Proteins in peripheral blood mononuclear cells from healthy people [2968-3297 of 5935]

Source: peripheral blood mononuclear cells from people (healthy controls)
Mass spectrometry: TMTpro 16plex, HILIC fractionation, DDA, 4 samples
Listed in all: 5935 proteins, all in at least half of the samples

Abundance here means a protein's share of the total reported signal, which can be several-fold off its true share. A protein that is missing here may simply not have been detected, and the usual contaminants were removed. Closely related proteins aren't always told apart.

2968. COG2 – Conserved oligomeric Golgi complex subunit 2 [59 ppm]
2969. IDS – Iduronate 2-sulfatase [59 ppm]
2970. STX10 – Syntaxin-10 [59 ppm]
2971. ERMP1 – Endoplasmic reticulum metallopeptidase 1 [59 ppm]
2972. HMGN3 – High mobility group nucleosome-binding domain-containing protein 3 [59 ppm]
2973. NOL7 – U3 small nucleolar RNA-associated protein NOL7 [59 ppm]
2974. JUNB – Transcription factor JunB [59 ppm]
2975. PHF5A – PHD finger-like domain-containing protein 5A [59 ppm]
2976. RTF2 – Replication termination factor 2 [59 ppm]
2977. TOX4 – TOX high mobility group box family member 4 [59 ppm]
2978. COA3 – Cytochrome c oxidase assembly factor 3 homolog, mitochondrial [59 ppm]
2979. GFUS – GDP-L-fucose synthase [59 ppm]
2980. TRIM38 – E3 ubiquitin-protein ligase TRIM38 [59 ppm]
2981. GALNT1 – Polypeptide N-acetylgalactosaminyltransferase 1 [59 ppm]
2982. PGM2L1 – Glucose 1,6-bisphosphate synthase [59 ppm]
2983. DCAF7 – DDB1- and CUL4-associated factor 7 [59 ppm]
2984. ATP6AP1 – V-type proton ATPase subunit S1 [59 ppm]
2985. CASP10 – Caspase-10 [59 ppm]
2986. SELENOF – Selenoprotein F [59 ppm]
2987. POLR3A – DNA-directed RNA polymerase III subunit RPC1 [59 ppm]
2988. UTP14A – U3 small nucleolar RNA-associated protein 14 homolog A [59 ppm]
2989. CTSW – Cathepsin W [59 ppm]
2990. MTX1 – Metaxin-1 [59 ppm]
2991. PHAX – Phosphorylated adapter RNA export protein [59 ppm]
2992. RNPS1 – RNA-binding protein with serine-rich domain 1 [59 ppm]
2993. NUFIP2 – FMR1-interacting protein NUFIP2 [59 ppm]
2994. RAB4A – Ras-related protein Rab-4A [58 ppm]
2995. MRPS23 – Small ribosomal subunit protein mS23 [58 ppm]
2996. MOB1A/MOB1B – MOB kinase activator 1A [58 ppm]
2997. MTM1 – Myotubularin [58 ppm]
2998. PPAN – Suppressor of SWI4 1 homolog [58 ppm]
2999. NAGA – Alpha-N-acetylgalactosaminidase [58 ppm]
3000. CLPP – ATP-dependent Clp protease proteolytic subunit, mitochondrial [58 ppm]
3001. P4HA1 – Prolyl 4-hydroxylase subunit alpha-1 [58 ppm]
3002. LHPP – Phospholysine phosphohistidine inorganic pyrophosphate phosphatase [58 ppm]
3003. RAB37 – Ras-related protein Rab-37 [58 ppm]
3004. SLC9A9 – Sodium/hydrogen exchanger 9 [58 ppm]
3005. ABCB10 – ATP-binding cassette sub-family B member 10, mitochondrial [58 ppm]
3006. MRPS30 – Large ribosomal subunit protein mL65 [58 ppm]
3007. ANKHD1 – Ankyrin repeat and KH domain-containing protein 1 [58 ppm]
3008. COX7B – Cytochrome c oxidase subunit 7B, mitochondrial [58 ppm]
3009. SLC44A2 – Choline transporter-like protein 2 [58 ppm]
3010. CST7 – Cystatin-F [58 ppm]
3011. INTS8 – Integrator complex subunit 8 [58 ppm]
3012. EXOSC9 – Exosome complex component RRP45 [58 ppm]
3013. KPNA6 – Importin subunit alpha-7 [58 ppm]
3014. MRI1 – Methylthioribose-1-phosphate isomerase [58 ppm]
3015. LAMTOR5 – Ragulator complex protein LAMTOR5 [58 ppm]
3016. COQ9 – Ubiquinone biosynthesis protein COQ9, mitochondrial [58 ppm]
3017. OAS1 – 2'-5'-oligoadenylate synthase 1 [58 ppm]
3018. POLR2J3/POLR2J2/POLR2J – DNA-directed RNA polymerase II subunit RPB11-b2 [58 ppm]
3019. DCP1A – mRNA-decapping enzyme 1A [58 ppm]
3020. GTF2B – Transcription initiation factor IIB [57 ppm]
3021. LAS1L – Ribosomal biogenesis protein LAS1L [57 ppm]
3022. ADNP – Activity-dependent neuroprotector homeobox protein [57 ppm]
3023. PSMD9 – 26S proteasome non-ATPase regulatory subunit 9 [57 ppm]
3024. NMD3 – 60S ribosomal export protein NMD3 [57 ppm]
3025. ABCC4 – ATP-binding cassette sub-family C member 4 [57 ppm]
3026. NDE1 – Nuclear distribution protein nudE homolog 1 [57 ppm]
3027. SLIRP – SRA stem-loop-interacting RNA-binding protein, mitochondrial [57 ppm]
3028. RCOR1 – REST corepressor 1 [57 ppm]
3029. LGALS9 – Galectin-9 [57 ppm]
3030. FIBP – Acidic fibroblast growth factor intracellular-binding protein [57 ppm]
3031. SPRYD4 – SPRY domain-containing protein 4 [57 ppm]
3032. CARMIL2 – Capping protein, Arp2/3 and myosin-I linker protein 2 [57 ppm]
3033. NMT2 – Glycylpeptide N-tetradecanoyltransferase 2 [57 ppm]
3034. CBLL1 – E3 ubiquitin-protein ligase Hakai [57 ppm]
3035. IGLL5/IGLC1 – Immunoglobulin lambda-like polypeptide 5 [57 ppm]
3036. RRP9 – U3 small nucleolar RNA-interacting protein 2 [57 ppm]
3037. CYB5R4 – Cytochrome b5 reductase 4 [57 ppm]
3038. ASAP2 – Arf-GAP with SH3 domain, ANK repeat and PH domain-containing protein 2 [57 ppm]
3039. TGFBI – Transforming growth factor-beta-induced protein ig-h3 [57 ppm]
3040. UTP18 – U3 small nucleolar RNA-associated protein 18 homolog [57 ppm]
3041. RHOF – Rho-related GTP-binding protein RhoF [57 ppm]
3042. ARL6IP4 – ADP-ribosylation factor-like protein 6-interacting protein 4 [57 ppm]
3043. DMXL2 – DmX-like protein 2 [57 ppm]
3044. SCAF8 – SR-related and CTD-associated factor 8 [57 ppm]
3045. PTPN9 – Tyrosine-protein phosphatase non-receptor type 9 [57 ppm]
3046. EIF2D – Eukaryotic translation initiation factor 2D [57 ppm]
3047. SGTA – Small glutamine-rich tetratricopeptide repeat-containing protein alpha [57 ppm]
3048. THNSL1 – Threonine synthase-like 1 [57 ppm]
3049. MORF4L1 – Mortality factor 4-like protein 1 [57 ppm]
3050. SUGP2 – SURP and G-patch domain-containing protein 2 [57 ppm]
3051. KYAT1 – Kynurenine--oxoglutarate transaminase 1 [57 ppm]
3052. SLC27A2 – Long-chain fatty acid transport protein 2 [57 ppm]
3053. IFT25 – Intraflagellar transport protein 25 homolog [57 ppm]
3054. IPO8 – Importin-8 [57 ppm]
3055. ARIH1 – E3 ubiquitin-protein ligase ARIH1 [57 ppm]
3056. CDK2 – Cyclin-dependent kinase 2 [57 ppm]
3057. GBP4 – Guanylate-binding protein 4 [57 ppm]
3058. FCGR1A/FCGR1BP – High affinity immunoglobulin gamma Fc receptor I [56 ppm]
3059. TRMT61A – tRNA (adenine(58)-N(1))-methyltransferase catalytic subunit TRMT61A [56 ppm]
3060. SLC27A3 – Long-chain fatty acid transport protein 3 [56 ppm]
3061. IRAG2 – Inositol 1,4,5-triphosphate receptor associated 2 [56 ppm]
3062. SEMA4D – Semaphorin-4D [56 ppm]
3063. MAP2K6 – Dual specificity mitogen-activated protein kinase kinase 6 [56 ppm]
3064. GDAP2 – Ganglioside-induced differentiation-associated protein 2 [56 ppm]
3065. LZTFL1 – Leucine zipper transcription factor-like protein 1 [56 ppm]
3066. FAM91A1 – Protein FAM91A1 [56 ppm]
3067. EMC8 – ER membrane protein complex subunit 8 [56 ppm]
3068. MAP3K2 – Mitogen-activated protein kinase kinase kinase 2 [56 ppm]
3069. AP2S1 – AP-2 complex subunit sigma [56 ppm]
3070. TMEM63A – Mechanosensitive cation channel TMEM63A [56 ppm]
3071. PRKG1 – cGMP-dependent protein kinase 1 [56 ppm]
3072. UBFD1 – Ubiquitin domain-containing protein UBFD1 [56 ppm]
3073. NUBP1 – Cytosolic Fe-S cluster assembly factor NUBP1 [56 ppm]
3074. PGRMC1 – Membrane-associated progesterone receptor component 1 [56 ppm]
3075. CHMP6 – Charged multivesicular body protein 6 [56 ppm]
3076. PFDN4 – Prefoldin subunit 4 [56 ppm]
3077. COPS6 – COP9 signalosome complex subunit 6 [56 ppm]
3078. B4DLN1 – Mitochondrial dicarboxylate carrier [56 ppm]
3079. FAM177A1 – Protein FAM177A1 [56 ppm]
3080. WDR82 – WD repeat-containing protein 82 [56 ppm]
3081. UGDH – UDP-glucose 6-dehydrogenase [56 ppm]
3082. NUDCD3 – NudC domain-containing protein 3 [56 ppm]
3083. MSRA – Mitochondrial peptide methionine sulfoxide reductase [56 ppm]
3084. NRGN – Neurogranin [56 ppm]
3085. CMTM6 – CKLF-like MARVEL transmembrane domain-containing protein 6 [56 ppm]
3086. DUSP23 – Dual specificity protein phosphatase 23 [56 ppm]
3087. CHD3 – Chromodomain-helicase-DNA-binding protein 3 [55 ppm]
3088. BRIX1 – Ribosome biogenesis protein BRX1 homolog [55 ppm]
3089. LSG1 – Large subunit GTPase 1 homolog [55 ppm]
3090. TBCC – Tubulin-specific chaperone C [55 ppm]
3091. HMGCL – Hydroxymethylglutaryl-CoA lyase, mitochondrial [55 ppm]
3092. VNN2 – Pantetheine hydrolase VNN2 [55 ppm]
3093. POFUT1 – GDP-fucose protein O-fucosyltransferase 1 [55 ppm]
3094. TRIM56 – E3 ubiquitin-protein ligase TRIM56 [55 ppm]
3095. PPP1CB – Serine/threonine-protein phosphatase PP1-beta catalytic subunit [55 ppm]
3096. LPGAT1 – Acyl-CoA:lysophosphatidylglycerol acyltransferase 1 [55 ppm]
3097. SRSF11 – Serine/arginine-rich splicing factor 11 [55 ppm]
3098. GNL3 – Guanine nucleotide-binding protein-like 3 [55 ppm]
3099. PRPF38A – Pre-mRNA-splicing factor 38A [55 ppm]
3100. GP6 – Platelet glycoprotein VI [55 ppm]
3101. DENND2D – DENN domain-containing protein 2D [55 ppm]
3102. ETHE1 – Persulfide dioxygenase ETHE1, mitochondrial [55 ppm]
3103. PRKAR2B – cAMP-dependent protein kinase type II-beta regulatory subunit [55 ppm]
3104. BOLA2 – BolA-like protein 2 [55 ppm]
3105. SREK1 – Splicing regulatory glutamine/lysine-rich protein 1 [55 ppm]
3106. ACOT7 – Cytosolic acyl coenzyme A thioester hydrolase [55 ppm]
3107. GGA3 – ADP-ribosylation factor-binding protein GGA3 [55 ppm]
3108. SEC24B – Protein transport protein Sec24B [55 ppm]
3109. MRPL19 – Large ribosomal subunit protein bL19m [55 ppm]
3110. CISD1 – CDGSH iron-sulfur domain-containing protein 1 [55 ppm]
3111. CD38 – ADP-ribosyl cyclase/cyclic ADP-ribose hydrolase 1 [55 ppm]
3112. CLCC1 – Chloride channel CLIC-like protein 1 [55 ppm]
3113. GCC2 – GRIP and coiled-coil domain-containing protein 2 [55 ppm]
3114. TIA1 – Cytotoxic granule associated RNA binding protein TIA1 [55 ppm]
3115. TBL2 – Transducin beta-like protein 2 [55 ppm]
3116. DIS3L2 – DIS3-like exonuclease 2 [54 ppm]
3117. PRKCQ – Protein kinase C theta type [54 ppm]
3118. ALG6 – Dolichyl pyrophosphate Man9GlcNAc2 alpha-1,3-glucosyltransferase [54 ppm]
3119. PHACTR2 – Phosphatase and actin regulator 2 [54 ppm]
3120. NUDT1 – Oxidized purine nucleoside triphosphate hydrolase [54 ppm]
3121. ACAD8 – Isobutyryl-CoA dehydrogenase, mitochondrial [54 ppm]
3122. MEPCE – 7SK snRNA methylphosphate capping enzyme [54 ppm]
3123. RRM1 – Ribonucleoside-diphosphate reductase large subunit [54 ppm]
3124. EIF2B4 – Translation initiation factor eIF2B subunit delta [54 ppm]
3125. TATDN1 – Deoxyribonuclease TATDN1 [54 ppm]
3126. PFDN6 – Prefoldin subunit 6 [54 ppm]
3127. UBE2J1 – Ubiquitin-conjugating enzyme E2 J1 [54 ppm]
3128. PTPN2 – Tyrosine-protein phosphatase non-receptor type 2 [54 ppm]
3129. ATP5MF/PTCD1 – ATP synthase F(0) complex subunit f, mitochondrial [54 ppm]
3130. EMG1 – Ribosomal RNA small subunit methyltransferase NEP1 [54 ppm]
3131. MRPL3 – Large ribosomal subunit protein uL3m [54 ppm]
3132. VPS41 – Vacuolar protein sorting-associated protein 41 homolog [54 ppm]
3133. TRAPPC11 – Trafficking protein particle complex subunit 11 [53 ppm]
3134. CISD2 – CDGSH iron-sulfur domain-containing protein 2 [53 ppm]
3135. NRM – Nurim [53 ppm]
3136. RHBDF2 – Inactive rhomboid protein 2 [53 ppm]
3137. ACTL6A – Actin-like protein 6A [53 ppm]
3138. MED16 – Mediator of RNA polymerase II transcription subunit 16 [53 ppm]
3139. TCEAL3/TCEAL6/TCEAL5 – Transcription elongation factor A protein-like 3 [53 ppm]
3140. INTS10 – Integrator complex subunit 10 [53 ppm]
3141. SP3 – Transcription factor Sp3 [53 ppm]
3142. GTF2E1 – General transcription factor IIE subunit 1 [53 ppm]
3143. ACAA1 – 3-ketoacyl-CoA thiolase, peroxisomal [53 ppm]
3144. LRRC57 – Leucine-rich repeat-containing protein 57 [53 ppm]
3145. AOAH – Acyloxyacyl hydrolase [53 ppm]
3146. YTHDC1 – YTH domain-containing protein 1 [53 ppm]
3147. CHMP1A – Charged multivesicular body protein 1a [53 ppm]
3148. LXN – Latexin [53 ppm]
3149. NKRF – NF-kappa-B-repressing factor [53 ppm]
3150. PPP4R2 – Serine/threonine-protein phosphatase 4 regulatory subunit 2 [53 ppm]
3151. ALG5 – Dolichyl-phosphate beta-glucosyltransferase [53 ppm]
3152. ITPK1 – Inositol-tetrakisphosphate 1-kinase [53 ppm]
3153. UQCRQ – Cytochrome b-c1 complex subunit 8 [53 ppm]
3154. FOXP1 – Forkhead box protein P1 [53 ppm]
3155. SEPTIN5 – Septin-5 [53 ppm]
3156. RGCC – Regulator of cell cycle RGCC [53 ppm]
3157. LRRC25 – Leucine-rich repeat-containing protein 25 [53 ppm]
3158. SF3B6 – Splicing factor 3B subunit 6 [53 ppm]
3159. LCLAT1 – Lysocardiolipin acyltransferase 1 [53 ppm]
3160. FHL3 – Four and a half LIM domains protein 3 [53 ppm]
3161. TBC1D17 – TBC1 domain family member 17 [53 ppm]
3162. PTMS – Parathymosin [53 ppm]
3163. LAMP2 – Lysosome-associated membrane glycoprotein 2 [53 ppm]
3164. ACP2 – Lysosomal acid phosphatase [53 ppm]
3165. ATP5F1E/ATP5F1EP2 – ATP synthase F(1) complex subunit epsilon, mitochondrial [53 ppm]
3166. SIGIRR – Single Ig IL-1-related receptor [53 ppm]
3167. GSK3A – Glycogen synthase kinase-3 alpha [53 ppm]
3168. SCRN1 – Secernin-1 [53 ppm]
3169. PCBD1 – Pterin-4-alpha-carbinolamine dehydratase [53 ppm]
3170. CEP135 – Centrosomal protein of 135 kDa [52 ppm]
3171. CSTF1 – Cleavage stimulation factor subunit 1 [52 ppm]
3172. FAM169A – Soluble lamin-associated protein of 75 kDa [52 ppm]
3173. CRTC3 – CREB-regulated transcription coactivator 3 [52 ppm]
3174. POGZ – Pogo transposable element with ZNF domain [52 ppm]
3175. NUP37 – Nucleoporin Nup37 [52 ppm]
3176. GABPB1 – GA-binding protein subunit beta-1 [52 ppm]
3177. YTHDF2 – YTH domain-containing family protein 2 [52 ppm]
3178. INTS2 – Integrator complex subunit 2 [52 ppm]
3179. SMPD4 – Sphingomyelin phosphodiesterase 4 [52 ppm]
3180. SMAD4 – Mothers against decapentaplegic homolog 4 [52 ppm]
3181. CLEC3B – Tetranectin [52 ppm]
3182. RENBP – N-acylglucosamine 2-epimerase [52 ppm]
3183. NOP9 – Nucleolar protein 9 [52 ppm]
3184. NUDT3 – Diphosphoinositol polyphosphate phosphohydrolase 1 [52 ppm]
3185. ATG16L1 – Autophagy-related protein 16-1 [52 ppm]
3186. LIPA – Lysosomal acid lipase/cholesteryl ester hydrolase [52 ppm]
3187. MARK3 – MAP/microtubule affinity-regulating kinase 3 [52 ppm]
3188. RBBP9 – Serine hydrolase RBBP9 [52 ppm]
3189. CLDN5 – Claudin-5 [52 ppm]
3190. FN3KRP – Ketosamine-3-kinase [52 ppm]
3191. BAG1 – BAG family molecular chaperone regulator 1 [52 ppm]
3192. COG7 – Conserved oligomeric Golgi complex subunit 7 [52 ppm]
3193. ENGASE – Cytosolic endo-beta-N-acetylglucosaminidase [52 ppm]
3194. ECI1 – Enoyl-CoA delta isomerase 1, mitochondrial [52 ppm]
3195. HYPK – Huntingtin-interacting protein K [52 ppm]
3196. TAPBP – Tapasin [52 ppm]
3197. CD55 – Complement decay-accelerating factor [51 ppm]
3198. BNIP2 – BCL2/adenovirus E1B 19 kDa protein-interacting protein 2 [51 ppm]
3199. ARMH3 – Armadillo-like helical domain-containing protein 3 [51 ppm]
3200. COG4 – Conserved oligomeric Golgi complex subunit 4 [51 ppm]
3201. AUH – Methylglutaconyl-CoA hydratase, mitochondrial [51 ppm]
3202. CCNK – Cyclin-K [51 ppm]
3203. DNAJA3 – DnaJ homolog subfamily A member 3, mitochondrial [51 ppm]
3204. MFSD10 – Major facilitator superfamily domain-containing protein 10 [51 ppm]
3205. GGA2 – ADP-ribosylation factor-binding protein GGA2 [51 ppm]
3206. COG1 – Conserved oligomeric Golgi complex subunit 1 [51 ppm]
3207. PSME3IP1 – PSME3-interacting protein [51 ppm]
3208. DAB2 – Disabled homolog 2 [51 ppm]
3209. NDC1 – Nucleoporin NDC1 [51 ppm]
3210. ITGB7 – Integrin beta-7 [51 ppm]
3211. RPL10 – Large ribosomal subunit protein uL16 [51 ppm]
3212. PHF2 – Lysine-specific demethylase PHF2 [51 ppm]
3213. GCLM – Glutamate--cysteine ligase regulatory subunit [51 ppm]
3214. GPALPP1 – GPALPP motifs-containing protein 1 [51 ppm]
3215. BDH2 – Dehydrogenase/reductase SDR family member 6 [51 ppm]
3216. AKR1C3/AKR1C1/AKR1C4 – Aldo-keto reductase family 1 member C3 [51 ppm]
3217. PIGK – GPI-anchor transamidase [51 ppm]
3218. LPCAT3 – Lysophospholipid acyltransferase 5 [51 ppm]
3219. DTNBP1 – Dysbindin [51 ppm]
3220. CLCN7 – H(+)/Cl(-) exchange transporter 7 [51 ppm]
3221. DOP1B – Protein DOP1B [51 ppm]
3222. SLC4A1 – Band 3 anion transport protein [51 ppm]
3223. PLOD1 – Procollagen-lysine,2-oxoglutarate 5-dioxygenase 1 [51 ppm]
3224. ITGA5 – Integrin alpha-5 [51 ppm]
3225. WDR43 – WD repeat-containing protein 43 [51 ppm]
3226. CWC15 – Spliceosome-associated protein CWC15 homolog [51 ppm]
3227. FRG1 – Protein FRG1 [51 ppm]
3228. MTIF2 – Translation initiation factor IF-2, mitochondrial [51 ppm]
3229. CLPTM1L – Lipid scramblase CLPTM1L [51 ppm]
3230. SNF8 – Vacuolar-sorting protein SNF8 [51 ppm]
3231. INTS4 – Integrator complex subunit 4 [50 ppm]
3232. ANAPC7 – Anaphase-promoting complex subunit 7 [50 ppm]
3233. PPP1R12C – Protein phosphatase 1 regulatory subunit 12C [50 ppm]
3234. EXOSC6 – Exosome complex component MTR3 [50 ppm]
3235. TRIM58 – E3 ubiquitin-protein ligase TRIM58 [50 ppm]
3236. METTL13 – eEF1A lysine and N-terminal methyltransferase [50 ppm]
3237. RBM42 – RNA-binding protein 42 [50 ppm]
3238. SERPINE1 – Plasminogen activator inhibitor 1 [50 ppm]
3239. SETD2 – Histone-lysine N-methyltransferase SETD2 [50 ppm]
3240. NUMB – Protein numb homolog [50 ppm]
3241. RBM5 – RNA-binding protein 5 [50 ppm]
3242. LGALS8 – Galectin-8 [50 ppm]
3243. ALCAM – CD166 antigen [50 ppm]
3244. TTC39C – Tetratricopeptide repeat protein 39C [50 ppm]
3245. TBX21 – T-box transcription factor TBX21 [50 ppm]
3246. UTP6 – U3 small nucleolar RNA-associated protein 6 homolog [50 ppm]
3247. TUBG1/TUBG2 – Tubulin gamma-1 chain [50 ppm]
3248. NDUFB3 – NADH dehydrogenase [ubiquinone] 1 beta subcomplex subunit 3 [50 ppm]
3249. MEN1 – Menin [50 ppm]
3250. TECPR1 – Tectonin beta-propeller repeat-containing protein 1 [50 ppm]
3251. ABI3 – ABI gene family member 3 [50 ppm]
3252. SYNGR2 – Synaptogyrin-2 [50 ppm]
3253. NUTF2 – Nuclear transport factor 2 [50 ppm]
3254. DGUOK – Deoxyguanosine kinase, mitochondrial [50 ppm]
3255. MACROH2A2 – Core histone macro-H2A.2 [50 ppm]
3256. DOK1 – Docking protein 1 [50 ppm]
3257. HLA-DPB1 – HLA class II histocompatibility antigen, DP beta 1 chain [50 ppm]
3258. CCDC47 – PAT complex subunit CCDC47 [50 ppm]
3259. PIGS – GPI-anchor transamidase component PIGS [50 ppm]
3260. MPP1 – 55 kDa erythrocyte membrane protein [50 ppm]
3261. ARHGAP6 – Rho GTPase-activating protein 6 [50 ppm]
3262. HSD17B8 – (3R)-3-hydroxyacyl-CoA dehydrogenase [50 ppm]
3263. SBNO1 – Protein strawberry notch homolog 1 [50 ppm]
3264. SZRD1 – SUZ RNA-binding domain-containing [49 ppm]
3265. SLC39A11 – Zinc transporter ZIP11 [49 ppm]
3266. NPEPL1 – Probable aminopeptidase NPEPL1 [49 ppm]
3267. JAK2 – Tyrosine-protein kinase JAK2 [49 ppm]
3268. SLC25A40 – Mitochondrial glutathione transporter SLC25A40 [49 ppm]
3269. NRBP1 – Nuclear receptor-binding protein [49 ppm]
3270. CENPB – Major centromere autoantigen B [49 ppm]
3271. ODF2 – Outer dense fiber protein 2 [49 ppm]
3272. WDR89 – WD repeat-containing protein 89 [49 ppm]
3273. GALK2 – N-acetylgalactosamine kinase [49 ppm]
3274. NARS2 – Asparaginyl-tRNA synthetase [49 ppm]
3275. RAD23A – UV excision repair protein RAD23 homolog A [49 ppm]
3276. RSBN1L – Lysine-specific demethylase RSBN1L [49 ppm]
3277. CDYL – Chromodomain Y-like protein [49 ppm]
3278. PEX14 – Peroxisomal membrane protein PEX14 [49 ppm]
3279. PXK – PX domain-containing protein kinase-like protein [49 ppm]
3280. ATP5ME – ATP synthase F(0) complex subunit e, mitochondrial [49 ppm]
3281. RFX5 – DNA-binding protein RFX5 [49 ppm]
3282. CXXC1 – CXXC-type zinc finger protein 1 [49 ppm]
3283. BLOC1S1 – Biogenesis of lysosome-related organelles complex 1 subunit 1 [49 ppm]
3284. POGLUT1 – Protein O-glucosyltransferase 1 [49 ppm]
3285. CD84 – SLAM family member 5 [49 ppm]
3286. SEC24A – Protein transport protein Sec24A [49 ppm]
3287. TPPP3 – Tubulin polymerization-promoting protein family member 3 [48 ppm]
3288. TANK – TRAF family member-associated NF-kappa-B activator [48 ppm]
3289. SLC12A6 – Solute carrier family 12 member 6 [48 ppm]
3290. COG5 – Conserved oligomeric Golgi complex subunit 5 [48 ppm]
3291. TXNL4A – Thioredoxin-like protein 4A [48 ppm]
3292. MAST3 – Microtubule-associated serine/threonine-protein kinase 3 [48 ppm]
3293. CASP7 – Caspase-7 [48 ppm]
3294. HSDL1 – Inactive hydroxysteroid dehydrogenase-like protein 1 [48 ppm]
3295. GBA1 – Lysosomal acid glucosylceramidase [48 ppm]
3296. TRIP4 – Activating signal cointegrator 1 [48 ppm]
3297. DDX31 – ATP-dependent DNA helicase DDX31 [48 ppm]